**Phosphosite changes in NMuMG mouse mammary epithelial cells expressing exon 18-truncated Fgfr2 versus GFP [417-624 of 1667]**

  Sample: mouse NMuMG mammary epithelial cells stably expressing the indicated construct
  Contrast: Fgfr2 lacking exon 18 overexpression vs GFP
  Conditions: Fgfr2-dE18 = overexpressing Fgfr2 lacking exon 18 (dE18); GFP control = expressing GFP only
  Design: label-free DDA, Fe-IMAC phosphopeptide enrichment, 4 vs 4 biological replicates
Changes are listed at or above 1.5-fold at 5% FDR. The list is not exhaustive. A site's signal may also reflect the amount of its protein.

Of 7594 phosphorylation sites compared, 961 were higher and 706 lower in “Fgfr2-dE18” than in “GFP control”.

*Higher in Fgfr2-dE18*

| symbol | site | accession | protein | fold | same direction in | q |
| --- | --- | --- | --- | --- | --- | --- |
| Nes | S1565 | Q6P5H2 | Nestin | 3.2× | 4/4 | 0.0007 |
| Cep170 | S443 | Q6A065 | Centrosomal protein of 170 kDa | 3.2× | 4/4 | 0.02 |
| Rai14 | S516 | Q9EP71 | Ankycorbin | 3.2× | 4/4 | 0.001 |
| Epha2 | S902 | Q03145 | Ephrin type-A receptor 2 | 3.2× | 4/4 | 0.006 |
| Tmsb10 | T23 | Q6ZWY8 | Thymosin beta-10 | 3.2× | 4/4 | 0.002 |
| Plec | S114 | Q9QXS1 | Plectin | 3.1× | 4/4 | 0.0003 |
| Ubap1 | S146 | Q8BH48 | Ubiquitin-associated protein 1 | 3.1× | 4/4 | 0.0006 |
| Arhgef40 | S397 | Q3UPH7 | Rho guanine nucleotide exchange factor 40 | 3.1× | 4/4 | 7e-05 |
| Micall2 | S249 | Q3TN34 | MICAL-like protein 2 | 3.1× | 4/4 | 0.0008 |
| Fmr1 | T462 | P35922 | Fragile X messenger ribonucleoprotein 1 | 3.1× | 4/4 | 9e-05 |
| Mast4 | S1521 | Q811L6 | Microtubule-associated serine/threonine-protein kinase 4 | 3.1× | 4/4 | 0.003 |
| Bin1 | S332 | O08539 | Myc box-dependent-interacting protein 1 | 3.1× | 4/4 | 7e-05 |
| Marcksl1 | T148 | P28667 | MARCKS-related protein | 3.1× | 4/4 | 0.0002 |
| Map1b | S1781 | P14873 | Microtubule-associated protein 1B | 3.1× | 4/4 | 0.001 |
| Septin9 | T143 | Q80UG5 | Septin-9 | 3.1× | 4/4 | 0.0006 |
| Krt18 | S35 | P05784 | Keratin, type I cytoskeletal 18 | 3× | 4/4 | 0.0008 |
| Eef1g | S387 | Q9D8N0 | Elongation factor 1-gamma | 3× | 4/4 | 0.001 |
| Asap2 | S704 | Q7SIG6 | Arf-GAP with SH3 domain, ANK repeat and PH domain-containing protein 2 | 3× | 4/4 | 0.01 |
| Dusp4 | S349 | Q8BFV3 | Dual specificity protein phosphatase 4 | 3× | 4/4 | 0.02 |
| Rab3gap1 | S536 | Q80UJ7 | Rab3 GTPase-activating protein catalytic subunit | 3× | 4/4 | 0.02 |
| Slc2a1 | S226 | P17809 | Solute carrier family 2, facilitated glucose transporter member 1 | 3× | 4/4 | 0.001 |
| Sik3 | S591 | Q6P4S6 | Serine/threonine-protein kinase SIK3 | 3× | 4/4 | 0.01 |
| Eif4ebp1 | S64 | Q60876 | Eukaryotic translation initiation factor 4E-binding protein 1 | 3× | 4/4 | 0.009 |
| Ddx24 | S80 | Q9ESV0 | ATP-dependent RNA helicase DDX24 | 3× | 4/4 | 0.0003 |
| Ap3d1 | S9 | O54774 | AP-3 complex subunit delta-1 | 3× | 4/4 | 0.001 |
| Dock7 | S182 | Q8R1A4 | Dedicator of cytokinesis protein 7 | 3× | 4/4 | 0.0007 |
| Apobr | T440 | Q8VBT6 | Apolipoprotein B receptor | 3× | 4/4 | 0.0003 |
| Ptpn13 | S1021 | Q64512 | Tyrosine-protein phosphatase non-receptor type 13 | 3× | 3/3 | 0.001 |
| Rps10 | Y12 | P63325 | Small ribosomal subunit protein eS10 | 3× | 4/4 | 0.002 |
| Arhgap35 | S589 | Q91YM2 | Rho GTPase-activating protein 35 | 3× | 4/4 | 0.004 |
| Tbc1d1 | S621 | Q60949 | TBC1 domain family member 1 | 2.9× | 2/2 | 0.01 |
| Frmd4a | S785 | Q8BIE6 | FERM domain-containing protein 4A | 2.9× | 4/4 | 0.0004 |
| Vim | S47 | P20152 | Vimentin | 2.9× | 4/4 | 0.003 |
| Tanc2 | S1462 | A2A690 | Protein TANC2 | 2.9× | 3/3 | 0.008 |
| Kif21a | S855 | Q9QXL2 | Kinesin-like protein KIF21A | 2.9× | 4/4 | 0.001 |
| Tcf12 | S79 | Q61286 | Transcription factor 12 | 2.8× | 4/4 | 0.0004 |
| Hmga2 | S100 | P52927 | High mobility group protein HMGI-C | 2.8× | 4/4 | 0.0003 |
| Arhgef40 | T1072 | Q3UPH7 | Rho guanine nucleotide exchange factor 40 | 2.8× | 4/4 | 0.0002 |
| Farp1 | S433 | F8VPU2 | FERM, ARHGEF and pleckstrin domain-containing protein 1 | 2.8× | 4/4 | 0.002 |
| Plec | S4389 | Q9QXS1 | Plectin | 2.8× | 4/4 | 0.03 |
| Arhgef7 | S228 | Q9ES28 | Rho guanine nucleotide exchange factor 7 | 2.8× | 4/4 | 9e-05 |
| Rab31 | S36 | Q921E2 | Ras-related protein Rab-31 | 2.8× | 3/3 | 0.01 |
| Rai14 | T249 | Q9EP71 | Ankycorbin | 2.8× | 4/4 | 0.008 |
| Trio | S2462 | Q0KL02 | Triple functional domain protein | 2.8× | 4/4 | 0.002 |
| Niban2 | S650 | Q8R1F1 | Protein Niban 2 | 2.8× | 4/4 | 0.01 |
| Tjp2 | S988 | Q9Z0U1 | Tight junction protein 2 | 2.8× | 3/3 | 0.003 |
| Shroom4 | S369 | Q1W617 | Protein Shroom4 | 2.8× | 4/4 | 0.001 |
| Plec | T4037 | Q9QXS1 | Plectin | 2.8× | 4/4 | 0.0009 |
| Nhsl3 | S883 | A2A7S8 | NHS-like protein 3 | 2.8× | 4/4 | 0.01 |
| Pard3 | Y1076 | Q99NH2 | Partitioning defective 3 homolog | 2.8× | 4/4 | 0.0002 |
| Dbnl | S277 | Q62418 | Drebrin-like protein | 2.8× | 4/4 | 0.008 |
| Rab11fip5 | S480 | Q8R361 | Rab11 family-interacting protein 5 | 2.8× | 4/4 | 7e-05 |
| Arhgap35 | Y1105 | Q91YM2 | Rho GTPase-activating protein 35 | 2.8× | 4/4 | 0.0004 |
| Map1b | S2094 | P14873 | Microtubule-associated protein 1B | 2.8× | 2/2 | 0.005 |
| Mvb12a | S168 | Q78HU3 | Multivesicular body subunit 12A | 2.8× | 4/4 | 0.002 |
| Peak1 | S1206 | Q69Z38 | Inactive tyrosine-protein kinase PEAK1 | 2.8× | 4/4 | 0.0003 |
| Pi4k2a | S462 | Q2TBE6 | Phosphatidylinositol 4-kinase type 2-alpha | 2.7× | 3/3 | 0.001 |
| Suco | S1077 | Q8C341 | SUN domain-containing ossification factor | 2.7× | 3/3 | 0.004 |
| Frmd4a | T659 | Q8BIE6 | FERM domain-containing protein 4A | 2.7× | 4/4 | 0.0002 |

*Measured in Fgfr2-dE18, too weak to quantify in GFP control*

| gene | site | protein id | protein | replicates detected |
| --- | --- | --- | --- | --- |
| Homer3 | S159 | Q99JP6 | Homer protein homolog 3 | 4/4 |
| Mast4 | S1819 | Q811L6 | Microtubule-associated serine/threonine-protein kinase 4 | 4/4 |
| Tns2 | S1000 | Q8CGB6 | Tensin-2 | 4/4 |
| Sdc4 | Y197 | O35988 | Syndecan-4 | 4/4 |
| Sh3pxd2b | S620 | A2AAY5 | SH3 and PX domain-containing protein 2B | 4/4 |
| Cstb | Y97 | Q62426 | Cystatin-B | 4/4 |
| Ccdc88a | Y1801 | Q5SNZ0 | Girdin | 4/4 |
| Speg | T2847 | Q62407 | Striated muscle-specific serine/threonine-protein kinase | 4/4 |
| Fgfr1 | Y653 | P16092 | Fibroblast growth factor receptor 1 | 4/4 |
| Phactr4 | Y639 | Q501J7 | Phosphatase and actin regulator 4 | 4/4 |
| Rai14 | Y520 | Q9EP71 | Ankycorbin | 4/4 |
| Sh3pxd2a | S1029 | O89032 | SH3 and PX domain-containing protein 2A | 4/4 |
| Rtn4 | S329 | Q99P72 | Reticulon-4 | 4/4 |
| Erbin | Y1283 | Q80TH2 | Erbin | 4/4 |
| Smim13 | S59 and/or S61 | E9Q942 | Small integral membrane protein 13 | 4/4 |
| Rps10 | Y82 | P63325 | Small ribosomal subunit protein eS10 | 4/4 |
| Cttn | Y228 | Q60598 | Src substrate cortactin | 4/4 |
| Iqsec2 | S383 | Q5DU25 | IQ motif and SEC7 domain-containing protein 2 | 4/4 |
| Scrib | Y1254 | Q80U72 | Protein scribble homolog | 4/4 |
| Nav3 | S1485 | Q80TN7 | Neuron navigator 3 | 4/4 |
| Cttn | Y265 | Q60598 | Src substrate cortactin | 4/4 |
| Egfr | Y1172 | Q01279 | Epidermal growth factor receptor | 4/4 |
| Pdcd6ip | Y319 | Q9WU78 | Programmed cell death 6-interacting protein | 4/4 |
| Errfi1 | S72 | Q99JZ7 | ERBB receptor feedback inhibitor 1 | 4/4 |
| Pgk1 | Y196 | P09411 | Phosphoglycerate kinase 1 | 4/4 |
| Ctps1 | Y473 | P70698 | CTP synthase 1 | 4/4 |
| Jcad | S1248 | Q5DTX6 | Junctional cadherin 5-associated protein | 4/4 |
| Marcksl1 | S101 | P28667 | MARCKS-related protein | 4/4 |
| Frs2 | Y349 | Q8C180 | Fibroblast growth factor receptor substrate 2 | 4/4 |
| Tamalin | T76 | Q9JJA9 | General receptor for phosphoinositides 1-associated scaffold protein | 4/4 |
| Syncrip | Y373 | Q7TMK9 | Heterogeneous nuclear ribonucleoprotein Q | 4/4 |
| Abcb1b | S665 | P06795 | ATP-dependent translocase ABCB1 | 4/4 |
| Camk2d | S315 | Q6PHZ2 | Calcium/calmodulin-dependent protein kinase type II subunit delta | 4/4 |
| Specc1l | S156 | Q2KN98 | Cytospin-A | 4/4 |
| Epha2 | S900 | Q03145 | Ephrin type-A receptor 2 | 4/4 |
| Gprc5a | Y346 | Q8BHL4 | Retinoic acid-induced protein 3 | 4/4 |
| Panx1 | Y10 | Q9JIP4 | Pannexin-1 | 4/4 |
| Bcr | Y178 | Q6PAJ1 | Breakpoint cluster region protein | 4/4 |
| Casp12 | S104 | O08736 | Caspase-12 | 4/4 |
| Rplp0 | Y24 | P14869 | Large ribosomal subunit protein uL10 | 4/4 |
| Gnai3 | Y69 | Q9DC51 | Guanine nucleotide-binding protein G(i) subunit alpha-3 | 4/4 |
| Nf1 | S2545 | Q04690 | Neurofibromin | 4/4 |
| Rab13 | Y5 | Q9DD03 | Ras-related protein Rab-13 | 4/4 |
| Ptpn12 | S632 | P35831 | Tyrosine-protein phosphatase non-receptor type 12 | 4/4 |
| Dlg1 | Y399 | Q811D0 | Disks large homolog 1 | 4/4 |
| Epb41 | Y654 | P48193 | Protein 4.1 | 4/4 |
| Fbxl19 | S235 | Q6PB97 | F-box/LRR-repeat protein 19 | 4/4 |
| Psmd10 | Y138 | Q9Z2X2 | 26S proteasome non-ATPase regulatory subunit 10 | 4/4 |
| Fh | Y488 | P97807 | Fumarate hydratase, mitochondrial | 4/4 |
| Vim | Y38 | P20152 | Vimentin | 4/4 |
| Actr3 | Y202 | Q99JY9 | Actin-related protein 3 | 4/4 |
| Snd1 | Y109 | Q78PY7 | Staphylococcal nuclease domain-containing protein 1 | 4/4 |
| Vim | Y117 | P20152 | Vimentin | 4/4 |
| Osbpl11 | S179 | Q8CI95 | Oxysterol-binding protein-related protein 11 | 4/4 |
| Sipa1l3 | S1376 | G3X9J0 | Signal-induced proliferation-associated 1-like protein 3 | 4/4 |
| Rasa3 | Y822 | Q60790 | Ras GTPase-activating protein 3 | 4/4 |
| Elmo2 | Y48 | Q8BHL5 | Engulfment and cell motility protein 2 | 4/4 |
| Myo9b | S1043 | Q9QY06 | Unconventional myosin-IXb | 4/4 |
| Ptpn11 | Y580 | P35235 | Tyrosine-protein phosphatase non-receptor type 11 | 4/4 |

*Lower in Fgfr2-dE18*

| symbol | residue | protein id | description | fold | same direction in | q |
| --- | --- | --- | --- | --- | --- | --- |
| Mdh1 | S241 | P14152 | Malate dehydrogenase, cytoplasmic | 2.3× | 4/4 | 0.0004 |
| Vcan | S2586 | Q62059 | Versican core protein | 2.3× | 3/3 | 0.003 |
| Pebp1 | S52 | P70296 | Phosphatidylethanolamine-binding protein 1 | 2.2× | 2/2 | 0.007 |
| Pde7a | S58 | P70453 | High affinity 3',5'-cyclic-AMP phosphodiesterase 7A | 2.2× | 4/4 | 0.002 |
| Tns3 | S332 | Q5SSZ5 | Tensin-3 | 2.2× | 4/4 | 0.007 |
| Numa1 | T1982 | E9Q7G0 | Nuclear mitotic apparatus protein 1 | 2.2× | 4/4 | 0.0003 |
| Sh3bp4 | S278 | Q921I6 | SH3 domain-binding protein 4 | 2.2× | 4/4 | 0.0004 |
| Ect2 | T359 | Q07139 | Protein ECT2 | 2.2× | 4/4 | 0.0004 |
| Ablim1 | S496 | Q8K4G5 | Actin-binding LIM protein 1 | 2.2× | 2/2 | 0.01 |
| Spp1 | S283 | P10923 | Osteopontin | 2.2× | 4/4 | 0.0006 |
| Dock5 | S1765 | B2RY04 | Dedicator of cytokinesis protein 5 | 2.2× | 4/4 | 0.0002 |
| Xirp2 | T1409 | Q4U4S6 | Xin actin-binding repeat-containing protein 2 | 2.2× | 4/4 | 0.0008 |
| Cip2a | S899 | Q8BWY9 | Protein CIP2A | 2.2× | 2/2 | 0.03 |
| Scel | S67 | Q9EQG3 | Sciellin | 2.2× | 4/4 | 0.0001 |
| Arfgef2 | S621 | A2A5R2 | Brefeldin A-inhibited guanine nucleotide-exchange protein 2 | 2.2× | 3/3 | 0.003 |
| Rad51ap1 | S19 and/or S23 | Q8C551 | RAD51-associated protein 1 | 2.2× | 4/4 | 0.002 |
| Incenp | S72 | Q9WU62 | Inner centromere protein | 2.2× | 4/4 | 0.0004 |
| Rubcn | S412 | Q80U62 | Run domain Beclin-1-interacting and cysteine-rich domain-containing protein | 2.2× | 3/3 | 0.007 |
| Klhl22 | T605 | Q99JN2 | Kelch-like protein 22 | 2.2× | 4/4 | 0.0004 |
| Hnf1b | S49 | P27889 | Hepatocyte nuclear factor 1-beta | 2.2× | 4/4 | 0.0008 |
| Erbin | S1120 | Q80TH2 | Erbin | 2.2× | 2/2 | 0.005 |
| Cobll1 | S896 | Q3UMF0 | Cordon-bleu protein-like 1 | 2.2× | 4/4 | 0.007 |
| Tbc1d17 | S608 | Q8BYH7 | TBC1 domain family member 17 | 2.2× | 4/4 | 0.005 |
| Atad2 | S780 | Q8CDM1 | ATPase family AAA domain-containing protein 2 | 2.2× | 2/2 | 0.006 |
| Wee1 | T190 | P47810 | Wee1-like protein kinase | 2.2× | 2/2 | 0.006 |
| Foxm1 | S521 | O08696 | Forkhead box protein M1 | 2.2× | 2/2 | 0.009 |
| Pxn | S258 | Q8VI36 | Paxillin | 2.2× | 4/4 | 0.0005 |
| Hnf1b | S334 | P27889 | Hepatocyte nuclear factor 1-beta | 2.2× | 4/4 | 0.0005 |
| Stmn1 | S16 | P54227 | Stathmin | 2.2× | 4/4 | 0.0002 |
| Scel | S343 | Q9EQG3 | Sciellin | 2.2× | 4/4 | 0.0004 |
| Nucks1 | T179 | Q80XU3 | Nuclear ubiquitous casein and cyclin-dependent kinase substrate 1 | 2.2× | 4/4 | 0.02 |
| Plcl2 | S107 | Q8K394 | Inactive phospholipase C-like protein 2 | 2.2× | 2/2 | 0.03 |
| Mki67 | S2017 | E9PVX6 | Proliferation marker protein Ki-67 | 2.1× | 2/2 | 0.02 |
| Ildr2 | S511 | B5TVM2 | Immunoglobulin-like domain-containing receptor 2 | 2.1× | 4/4 | 0.002 |
| Timeless | S1165 | Q9R1X4 | Protein timeless homolog | 2.1× | 3/3 | 0.0007 |
| Bmp2k | S908 | Q91Z96 | BMP-2-inducible protein kinase | 2.1× | 4/4 | 0.0008 |
| Dop1b | S1167 | Q3UHQ6 | Protein DOP1B | 2.1× | 4/4 | 0.002 |
| Scel | S90 | Q9EQG3 | Sciellin | 2.1× | 4/4 | 0.0007 |
| Hat1 | S358 | Q8BY71 | Histone acetyltransferase type B catalytic subunit | 2.1× | 2/2 | 0.03 |
| Irs2 | S388 | P81122 | Insulin receptor substrate 2 | 2.1× | 3/3 | 0.002 |
| Irs2 | S723 | P81122 | Insulin receptor substrate 2 | 2.1× | 2/2 | 0.002 |
| Gng12 | S26 | Q9DAS9 | Guanine nucleotide-binding protein G(I)/G(S)/G(O) subunit gamma-12 | 2.1× | 4/4 | 0.006 |
| Bicc1 | S614 | Q99MQ1 | Protein bicaudal C homolog 1 | 2.1× | 4/4 | 0.002 |
| Nbeal2 | T1855 | Q6ZQA0 | Neurobeachin-like protein 2 | 2.1× | 2/2 | 0.03 |
| Magi3 | S1255 and/or S1257 | Q9EQJ9 | Membrane-associated guanylate kinase, WW and PDZ domain-containing protein 3 | 2.1× | 2/2 | 0.01 |
| Srgap2 | S930 | Q91Z67 | SLIT-ROBO Rho GTPase-activating protein 2 | 2.1× | 3/3 | 0.007 |
| Cavin1 | S38 | O54724 | Caveolae-associated protein 1 | 2.1× | 2/2 | 0.01 |
| Mki67 | S2980 | E9PVX6 | Proliferation marker protein Ki-67 | 2.1× | 3/3 | 0.03 |
| Pde8a | S452 | O88502 | High affinity cAMP-specific and IBMX-insensitive 3',5'-cyclic phosphodiesterase 8A | 2.1× | 3/3 | 0.003 |
| Kiaa1671 | S302 | Q8BRV5 | Uncharacterized protein KIAA1671 | 2.1× | 4/4 | 0.0003 |
| Nolc1 | T610 | E9Q5C9 | Nucleolar and coiled-body phosphoprotein 1 | 2.1× | 4/4 | 0.0008 |
| Mcm2 | S40 | P97310 | DNA replication licensing factor MCM2 | 2.1× | 2/2 | 0.03 |
| Uhrf2 | S668 | Q7TMI3 | E3 ubiquitin-protein ligase UHRF2 | 2.1× | 4/4 | 0.005 |
| Wdr62 | S966 | Q3U3T8 | WD repeat-containing protein 62 | 2.1× | 2/2 | 0.03 |
| Irs2 | S1165 | P81122 | Insulin receptor substrate 2 | 2.1× | 4/4 | 0.002 |
| Tns3 | S686 | Q5SSZ5 | Tensin-3 | 2.1× | 3/3 | 0.005 |
| Mki67 | S125 | E9PVX6 | Proliferation marker protein Ki-67 | 2.1× | 4/4 | 0.005 |
| Sorbs2 | S109 | Q3UTJ2 | Sorbin and SH3 domain-containing protein 2 | 2.1× | 4/4 | 0.02 |

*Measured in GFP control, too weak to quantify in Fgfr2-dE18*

| gene | residue | protein id | name | replicates detected |
| --- | --- | --- | --- | --- |
| Ifih1 | S289 | Q8R5F7 | Interferon-induced helicase C domain-containing protein 1 | 4/4 |
| Ano1 | S221 | Q8BHY3 | Anoctamin-1 | 4/4 |
| Fam83b | S664 | Q0VBM2 | Protein FAM83B | 4/4 |
| Faap20 | S119 | Q3UN58 | Fanconi anemia core complex-associated protein 20 | 4/4 |
| Arhgef10l | S279 | A2AWP8 | Rho guanine nucleotide exchange factor 10-like protein | 4/4 |
| Casp8ap2 | S951 | Q9WUF3 | CASP8-associated protein 2 | 4/4 |
| Cyb561 | S246 | Q60720 | Transmembrane ascorbate-dependent reductase CYB561 | 4/4 |
| Cdkn1b | S178 | P46414 | Cyclin-dependent kinase inhibitor 1B | 4/4 |
| Orc1 | S332 | Q9Z1N2 | Origin recognition complex subunit 1 | 4/4 |
| Shroom1 | S133 | Q5SX79 | Protein Shroom1 | 4/4 |
| Shtn1 | S101 | Q8K2Q9 | Shootin-1 | 4/4 |
| Afdn | S1238 | Q9QZQ1 | Afadin | 4/4 |
| Prr5l | S28 | A2AVJ5 | Proline-rich protein 5-like | 4/4 |
| Rab3gap1 | S590 | Q80UJ7 | Rab3 GTPase-activating protein catalytic subunit | 4/4 |
| Rab3gap1 | S579 and/or S581 | Q80UJ7 | Rab3 GTPase-activating protein catalytic subunit | 4/4 |
| Sh3bp5 | S354 | Q9Z131 | SH3 domain-binding protein 5 | 4/4 |
| Rb1 | T814 | P13405 | Retinoblastoma-associated protein | 4/4 |
| Plcl2 | S72 | Q8K394 | Inactive phospholipase C-like protein 2 | 4/4 |
| Plch1 | S1029 | Q4KWH5 | 1-phosphatidylinositol 4,5-bisphosphate phosphodiesterase eta-1 | 4/4 |
| Eme1 | S7 and/or S15 | Q8BJW7 | Structure-specific endonuclease subunit EME1 | 4/4 |
| Dop1b | S1175 | Q3UHQ6 | Protein DOP1B | 4/4 |
| Tpx2 | T369 | A2APB8 | Targeting protein for Xklp2 | 4/4 |
| Engase | S16 | Q8BX80 | Cytosolic endo-beta-N-acetylglucosaminidase | 4/4 |
| Tfeb | S141 | Q9R210 | Transcription factor EB | 4/4 |
| Sh3bp5 | S357 | Q9Z131 | SH3 domain-binding protein 5 | 4/4 |
| Eif6 | S175 | O55135 | Eukaryotic translation initiation factor 6 | 4/4 |
| Actg1 | S33 | P63260 | Actin, cytoplasmic 2 | 4/4 |
| Rilp | S293 and/or S294 | Q5ND29 | Rab-interacting lysosomal protein | 4/4 |
| Mga | T607 | A2AWL7 | MAX gene-associated protein | 4/4 |
| Cmss1 | S76 | Q9CZT6 | Protein CMSS1 | 4/4 |
| Znf318 | S69 and/or S71 | Q99PP2 | Zinc finger protein 318 | 4/4 |
| Ripor2 | S612 | Q80U16 | Rho family-interacting cell polarization regulator 2 | 4/4 |